# Homo sapiens MPC1 Mitochondrial pyruvate carrier 1

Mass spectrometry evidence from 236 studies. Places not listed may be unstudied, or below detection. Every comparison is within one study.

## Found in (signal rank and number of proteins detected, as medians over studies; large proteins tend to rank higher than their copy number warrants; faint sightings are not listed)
- IMR-90 cells; no. 300 of 7500 (1 study)
- left ventricle myocardium; no. 360 of 2700 (2 studies, 290 to 440)
- induced hepatocytes; no. 620 of 5900 (1 study)
- right ventricle myocardium; no. 470 of 2600 (1 study)
- myocardium; no. 740 of 6000 (1 study)
- hepatocytes; no. 580 of 3500 (7 studies, 310 to 1100)
- interventricular septum; no. 750 of 5400 (1 study)
- left atrium; no. 780 of 5300 (1 study)
- OV231 cells; no. 1000 of 7200 (1 study)
- perirhinal cortex; no. 860 of 4900 (1 study)
- heart; no. 850 of 4200 (3 studies, 330 to 1100)
- hippocampus; no. 970 of 5300 (1 study)
- CA1 region of hippocampus; no. 1000 of 5300 (1 study)
- iPSC-derived dopaminergic neurons; no. 1300 of 8800 (1 study)
- primary hepatocytes; no. 1000 of 4900 (3 studies, 230 to 1300)
- jejunal enterocytes; no. 1200 of 6200 (1 study)
- hepatocyte spheroids; no. 880 of 3200 (3 studies, 590 to 1900)
- THP-1 macrophages; no. 1200 of 5500 (3 studies, 1000 to 3200)
- breast; no. 1300 of 7300 (1 study)
- left ventricle; no. 1100 of 5000 (5 studies, 510 to 1700)
- pheochromocytoma cells; no. 960 of 3600 (1 study)
- hematopoietic stem cells; no. 960 of 3500 (1 study)
- adrenal medulla; no. 950 of 2400 (1 study)
- soleus muscle; no. 1200 of 3600 (1 study)
- paraganglioma; no. 1200 of 3500 (1 study)
- entorhinal cortex; no. 1400 of 4800 (1 study)
- right atrium; no. 1500 of 5200 (2 studies, 1000 to 1900)
- monocyte-derived macrophages; no. 1300 of 4300 (3 studies, 1000 to 4600)
- liver; no. 1500 of 4800 (13 studies, middle half 1100 to 2400)
- cerebellum; no. 1300 of 3500 (2 studies, 1100 to 1400)
- valve interstitial cells; no. 1900 of 7600 (1 study)
- meninges; no. 1100 of 2400 (1 study)
- kidney cortex; no. 1600 of 4600 (2 studies, 1400 to 1800)
- Huh7 cells (Homo sapiens with Dengue virus); no. 1000 of 1800 (1 study)
- cardiac organoids; no. 1700 of 5200 (2 studies, 1200 to 2200)
- Merkel cell carcinoma xenograft tumor (Homo sapiens with Mus musculus); no. 2400 of 11000 (1 study)
- cultured adipocytes; no. 1800 of 6000 (1 study)
- skeletal muscle; no. 1200 of 2700 (7 studies, 620 to 2500)
- hepatic stellate cells; no. 2000 of 6400 (1 study)
- metastatic pancreatic ductal adenocarcinoma tumor; no. 2000 of 7000 (1 study)
- liver spheroids; no. 1500 of 3700 (2 studies, 590 to 2400)
- NCI-H1975 cells; no. 2200 of 7900 (1 study)
- temporal cortex; no. 1700 of 4800 (2 studies, 870 to 2600)
- CD4+ CAR-T cells; no. 1800 of 5100 (1 study)
- adrenal gland; no. 2000 of 6300 (1 study)
- U-87 MG cells; no. 1300 of 2500 (1 study)
- OV81.2 cells; no. 2200 of 7200 (1 study)
- Ishikawa cells; no. 2200 of 6800 (1 study)
- sperm; no. 2200 of 6800 (2 studies, 840 to 3500)
- thoracic aorta; no. 2200 of 6800 (1 study)
- type 1 skeletal muscle fibers; no. 1200 of 1900 (1 study)
- PSN1 cells; no. 2500 of 8900 (1 study)
- SCC-25 cells; no. 1500 of 3300 (1 study)
- bile duct; no. 1900 of 4600 (1 study)
- HepaRG cells; no. 1400 of 2400 (1 study)
- skin tumor; no. 2300 of 6500 (1 study)
- heart left ventricle; no. 2100 of 5500 (1 study)
- HSMM-C3 cells; no. 1900 of 4100 (1 study)
- skeletal muscle fibers; no. 1600 of 2700 (2 studies, 1400 to 1700)
- AML blasts; no. 2100 of 5000 (1 study)
- T-REx-293 cells; no. 2800 of 8900 (1 study)
- RH36 cells; no. 2000 of 4300 (1 study)
- occipital cortex; no. 1900 of 3800 (1 study)
- HepG2 cells; no. 2800 of 7000 (10 studies, middle half 1800 to 3700)
- brown adipocytes; no. 1800 of 3100 (1 study)
- rectal cancer; no. 2100 of 4000 (1 study)
- frontal cortex; no. 2000 of 3500 (2 studies, 1700 to 2300)
- PEO1 cells; no. 2700 of 6300 (1 study)
- HEK293 Flp-In cells; no. 3200 of 8400 (1 study)
- H460 cells; no. 2800 of 6500 (1 study)
- liver sinusoidal endothelial cells; no. 2900 of 6800 (1 study)
- THP-1 cells; no. 2700 of 6100 (4 studies, 2000 to 3600)
- hippocampal graft (Homo sapiens with Mus musculus); no. 3100 of 7600 (1 study)
- colon mucosa; no. 2000 of 3300 (1 study)
- cerebral cortex; no. 2800 of 6100 (2 studies, 1900 to 3700)
- diffuse intrinsic pontine glioma cells; no. 2300 of 4100 (1 study)
- liver metastasis; no. 3000 of 7000 (1 study)
- K562 cells; no. 3000 of 6900 (10 studies, middle half 2400 to 3700)
- Jurkat cells; no. 3200 of 7500 (5 studies, 1900 to 3700)
- lung tumor; no. 2700 of 5300 (2 studies, 2300 to 3000)
- hepatocyte-like cells; no. 2100 of 3300 (1 study)
- microglia; no. 3200 of 7200 (1 study)
- Huh7 cells; no. 3400 of 8200 (3 studies, 3300 to 6800)
- intestinal organoid monolayers (Homo sapiens with microbial community); no. 3000 of 6300 (1 study)
- skin fibroblasts; no. 3300 of 7300 (2 studies, 1800 to 4700)
- leukemic stem/progenitor cells; no. 3400 of 7800 (1 study)
- CD34+ bone marrow cells; no. 2500 of 4100 (1 study)
- jejunal mucosa; no. 3200 of 6400 (1 study)
- peripheral blood leukemia cells; no. 3000 of 5600 (2 studies)
- Calu-3 cells (Homo sapiens with Severe acute respiratory syndrome coronavirus 2); no. 2500 of 4000 (1 study)
- anterior lens capsule; no. 3000 of 5500 (1 study)
- BLM cells; no. 3500 of 7700 (1 study)
- Huh7 cells (Homo sapiens with Severe acute respiratory syndrome coronavirus 2); no. 3600 of 7600 (1 study)
- pancreatic islets; no. 2800 of 4700 (1 study)
- HEK293 cells; no. 3600 of 7400 (10 studies, middle half 2600 to 4100)
- peripheral blood AML blasts; no. 3100 of 5500 (1 study)
- EOL-1 cells; no. 3200 of 5900 (1 study)
- iPSC-derived astrocytes; no. 3300 of 6000 (2 studies, 3000 to 3500)
- brain; no. 3300 of 6300 (1 study)
- HMy2.C1R cells; no. 3700 of 7700 (1 study)
- bronchoalveolar lavage fluid; no. 2900 of 4600 (1 study)
- SW480 cells; no. 3600 of 7200 (2 studies, 2100 to 5200)
- DLD-1 cells; no. 4100 of 8900 (3 studies, 3100 to 6000)
- SKM-1 cells; no. 3400 of 6000 (1 study)
- high-grade glioma; no. 3000 of 4600 (1 study)
- UT-7 cells; no. 3400 of 5900 (1 study)
- MM.1S cells; no. 3300 of 5400 (1 study)
- MCF10A cells; no. 3800 of 7400 (3 studies, 3200 to 5500)
- pericytes; no. 3600 of 6500 (1 study)
- colorectal tumor; no. 3800 of 7000 (2 studies, 2800 to 4800)
- proximal tubular epithelial cells; no. 3600 of 6400 (1 study)
- SW1463 cells; no. 4200 of 8600 (1 study)
- iPSC-derived astrocytes (Homo sapiens with JC polyomavirus); no. 4000 of 7600 (1 study)
- HEK293T cells; no. 3700 of 6400 (7 studies, 1200 to 5200)
- AML cells; no. 3800 of 6600 (1 study)
- HEL cells; no. 3500 of 5500 (1 study)
- ovarian tumor; no. 4400 of 8900 (1 study)
- RS4;11 cells; no. 3600 of 5800 (1 study)
- pericytes (Homo sapiens with Human immunodeficiency virus 1 with Severe acute respiratory syndrome coronavirus 2); no. 3800 of 6500 (1 study)
- white matter; no. 3900 of 6900 (1 study)
- NCI-H660 cells; no. 4600 of 9500 (1 study)
- LPS141 cells; no. 3900 of 6600 (1 study)
- U-937 cells; no. 3600 of 5800 (1 study)
- pericytes (Homo sapiens with Severe acute respiratory syndrome coronavirus 2); no. 3900 of 6500 (1 study)
- OVCAR-3 cells; no. 4500 of 8700 (2 studies, 2100 to 6900)
- H441 cells; no. 4200 of 7600 (1 study)
- mobilized peripheral blood CD34+ cells; no. 4500 of 8300 (1 study)
- MEG-01 cells; no. 4200 of 7300 (2 studies, 3700 to 4800)
- MIA PaCa-2 cells; no. 4400 of 7700 (2 studies, 3600 to 5200)
- HAP1 cells; no. 4600 of 8300 (2 studies, 4300 to 4800)
- CD8+ CAR-T cells; no. 4000 of 6400 (1 study)
- trophectoderm-like cells; no. 4700 of 8600 (1 study)
- LGG275 astrocytoma cells; no. 3700 of 5300 (1 study)
- A431 cells; no. 4500 of 7900 (1 study)
- SK-MEL-2 cells; no. 4200 of 6600 (1 study)
- SaOS-2 cells; no. 4300 of 7000 (1 study)
- articular chondrocytes; no. 4400 of 7200 (1 study)
- medulloblastoma; no. 4400 of 7200 (1 study)
- A549 cells (Homo sapiens with Influenza A virus); no. 4900 of 8600 (1 study)
- mesenchymal stem cells; no. 4400 of 6800 (1 study)
- SW620 cells; no. 4300 of 6500 (1 study)
- TT cells; no. 4800 of 8100 (1 study)
- Ramos cells; no. 4500 of 6800 (1 study)
- LS174T cells; no. 4200 of 6000 (1 study)
- iPSC-derived macrophages; no. 5200 of 9100 (1 study)
- prefrontal cortex; no. 5000 of 8500 (1 study)
- cultured cancer cells; no. 5000 of 8300 (1 study)
- breast tumor; no. 4500 of 6700 (1 study)
- gastric cancer cell lines; no. 4800 of 7500 (1 study)
- Huh7 cells (Homo sapiens with MERS coronavirus); no. 4700 of 6900 (1 study)
- 293T cells; no. 4900 of 7600 (1 study)
- HT-1080 cells; no. 5400 of 8900 (1 study)
- RD cells; no. 5000 of 7700 (2 studies, 3400 to 6600)
- 293T cells (Homo sapiens with Severe acute respiratory syndrome coronavirus 2); no. 5000 of 7600 (1 study)
- A549 cells; no. 5600 of 9400 (2 studies, 4900 to 6200)
- iPSC-derived retinal pigment epithelium; no. 5000 of 7600 (1 study)
- SH-SY5Y cells; no. 5400 of 8600 (2 studies, 4500 to 6300)
- SK-MEL-28 cells; no. 7500 of 11000 (1 study)

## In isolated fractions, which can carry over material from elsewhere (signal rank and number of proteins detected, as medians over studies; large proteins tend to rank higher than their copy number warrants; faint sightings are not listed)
- IMR-90 cells, soluble fraction; no. 76 of 7100 (1 study)
- retina, RIPA buffer extract; no. 300 of 4600 (1 study)
- retina, lysis buffer extract; no. 320 of 4400 (1 study)
- liver, low-speed pellet; no. 540 of 3600 (1 study)
- IMR-90 cells, insoluble fraction; no. 850 of 7300 (1 study)
- SK-N-BE(2)-C cells, plasma membrane; no. 770 of 4900 (1 study)
- liver, microsomes; no. 730 of 3800 (1 study)
- HEK293T cells, mitochondria; no. 640 of 2800 (3 studies, 280 to 690)
- K562 cells, mitochondria insoluble fraction; no. 720 of 2700 (1 study)
- HCT116 cells, mitochondria; no. 810 of 2700 (1 study)
- angular gyrus, Sarkosyl-soluble fraction; no. 1100 of 4000 (1 study)

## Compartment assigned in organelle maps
- mitochondrion; NCI-H1975 cells, HEK293 cells
- mitochondrial membrane; U251 cells

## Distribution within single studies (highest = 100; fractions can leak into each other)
- hepatocytes 100, Kupffer cells 7, hepatic stellate cells 7, liver sinusoidal endothelial cells 3
- SK-N-AS cells 100, Jurkat cells 14, HEK293T cells 13, CAL-33 cells 3
- adipocytes 100, white adipose tissue 15, stromal vascular fraction 9
- Hep3B cells 100, Huh7 cells 66, HuH-1 cells 52, PLC/PRF/5 cells 41, down to HLF cells 7
- K562 cells 100, Jurkat cells 54, NCI-H1975 cells 49, SK-MEL-2 cells 36, down to BLM cells 20
- Hep3B cells 100, Huh7 cells 66, HuH-1 cells 53, PLC/PRF/5 cells 41, down to PH5CH-LTm cells 2
- NOMO-1 cells 100, K562 cells 54, MOLM-16 cells 19

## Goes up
- ancestral SARS-CoV-2 (3 days) vs not infected, in human Calu-3 lung adenocarcinoma cells: 1.3-fold (n=3)
- rosiglitazone vs solvent control, in adipocytes differentiated in culture from stromal vascular fraction cells of human subcutaneous adipose tissue: 25-fold (n=7)
- hypoxia (1% O2, 1 week) vs normoxia (21% O2), in human HEK293 wild-type cells: 3-fold (n=3)
- HBO1 overexpression vs empty vector, in human HEK293T cells: quantified only in HBO1 overexpression (n=3)
- Inflachromene (5 days) vs untreated, in proliferative early-passage human IMR90 lung fibroblasts: 2.6-fold (n=3)
- induced hepatocytes vs iPSCs, both control, in induced hepatocytes differentiated from human iPSCs in culture vs human induced pluripotent stem cells: 4.6-fold (n=5)
- day 10 vs day 0 of neuronal differentiation, in H9 human embryonic stem cells differentiating into induced neurons by NGN2 induction: 1.4-fold (n=2)
- day 60 vs day 5 of maturation, wild type, in human iPSC-derived cardiomyocytes: 8.8-fold (n=3)
- day 17 of differentiation vs day 0, in human induced pluripotent stem cells differentiated into keratinocytes in culture: 3-fold (n=5)
- hepatocellular carcinoma vs intrahepatic cholangiocarcinoma on normal liver, in fresh-frozen tumour tissue from patients with liver or bile duct cancers: 3.6-fold (n=6)
- day 15 of differentiation vs day 0, wild type, in human LUHMES cells differentiated towards neurons in culture: 2.7-fold (n=3)
- tamoxifen-resistant (TAMR) vs parental, both serum-starved and unstimulated, in human MCF7 breast cancer cells: 1.6-fold (n=3)
- CDS2 knockout vs control sgRNA, in human SK-MEL-2 melanoma cells: 1.7-fold (n=4)
- FB23-2 (8 µM, 24 h) vs DMSO, in patient-derived SU-DIPGXIII diffuse midline glioma cells: 2.3-fold (n=3)
- Semliki Forest virus infection vs mock, in human THP-1 cells: 3.1-fold (n=4)
- PMA-differentiated M0 macrophages vs undifferentiated THP-1 monocytes, in PMA-differentiated human THP-1 macrophages vs human THP-1 cells: 2.9-fold (n=3)
- 2% DMSO vs N2B27 medium without DMSO, in human naive pluripotent stem cells differentiated in 2D culture toward trophectoderm: 1.8-fold

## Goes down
- 22Rv1 prostate cancer cells vs benign RWPE-1 cells, both in MEM, in human 22Rv1 prostate cancer cells vs human RWPE-1 benign prostate epithelial cells: 1.6-fold (n=3)
- TGS1 knockdown vs control shRNA, in human acute myeloid leukaemia cells: 1.7-fold (n=3)
- HNF4A DNA-binding domain deletion vs wild type, at day 16, in immature hepatocytes (day 16 of differentiation) derived from human embryonic stem cells: quantified only in Day 16 WT (n=4)
- day 1 vs day 0 of neuronal differentiation, in H9 human embryonic stem cells differentiating into induced neurons by NGN2 induction: 1.7-fold (n=2)
- iPSC 201B7 vs parental dermal fibroblasts, in human induced pluripotent stem cells 201B7 vs human dermal fibroblasts HDF1388 in culture: 3.6-fold (n=3)
- severe alcohol-related hepatitis vs alcohol-related cirrhosis, in RIPA-insoluble protein fraction of human liver tissue: 1.9-fold (n=11)
- squamous cell carcinoma vs adenocarcinoma, in primary non-small cell lung tumours from patients: 1.7-fold (n=24)
- transformed M1B26 cells vs MCF10A cells, in FACS-sorted green-labelled human M1B26 cells (transformed MCF10A derivative) vs FACS-sorted red-labelled human MCF10A breast epithelial cells: 1.6-fold (n=5)
- PC3 prostate cancer cells vs benign RWPE-1 cells, both in MEM, in human PC3 prostate cancer cells vs human RWPE-1 benign prostate epithelial cells: 2.6-fold (n=3)
- 48 h after enzymatic dissociation vs undissociated monolayer, in human induced pluripotent stem cell-derived retinal pigment epithelium monolayers: 1.4-fold (n=3)
- reconditioning with whole blood vs decellularized, in tissue-engineered human veins: 1.6-fold (n=15)

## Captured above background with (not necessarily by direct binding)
- wild-type iRhom2-3xHA pull-down vs GFP control, in anti-HA immunoprecipitates from human HEK293 cells stably expressing GFP or HA-tagged mouse iRhom2: 6.1-fold (n=3)
- Af1521 beads vs empty beads, with wild-type PARP14 expressed, in Af1521 macrodomain pull-downs from human HEK293T cells expressing YFP-PARP14 vs empty control-bead pull-downs from human HEK293T cells expressing YFP-PARP14: quantified only in WT Af1521 (n=5, technical repeats)
- Af1521 beads vs empty beads, with macrodomain 1 mutant PARP14 expressed, in Af1521 macrodomain pull-downs from human HEK293T cells expressing YFP-PARP14 vs empty control-bead pull-downs from human HEK293T cells expressing YFP-PARP14: quantified only in MD1 Af1521 (n=5, technical repeats)

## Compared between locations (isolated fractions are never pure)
- primary adipocytes vs stromal vascular fraction, in Homo sapiens: 10-fold higher (n=7)
- density fraction 4 (endo-lysosomal-enriched EVs) vs fraction 1 (plasma membrane-enriched EVs), in extracellular vesicles isolated by density gradient from postmortem brain tissue of individuals with Alzheimer's disease: 1.7-fold higher (n=8)
- density fraction 7 (mitochondria-enriched EVs) vs fraction 4 (endo-lysosomal-enriched EVs), in extracellular vesicles isolated by density gradient from postmortem brain tissue of individuals with Alzheimer's disease: 3.3-fold higher (n=8)
- density fraction 8 vs fraction 1, in extracellular vesicles isolated by density gradient from postmortem brain tissue of individuals with Alzheimer's disease: 4.1-fold higher (n=5)
- hepatic stellate cells vs hepatocytes, in Homo sapiens: 14-fold lower (n=3)
- HepG2 cells vs PH5CH hepatocytes, in Homo sapiens: quantified only in HepG2 (n=3)
- liver sinusoidal endothelial cells vs hepatocytes, in Homo sapiens: 39-fold lower (n=3)
- SCC-25 cells vs HSC-6 cells, in Homo sapiens: 4.8-fold higher (n=3)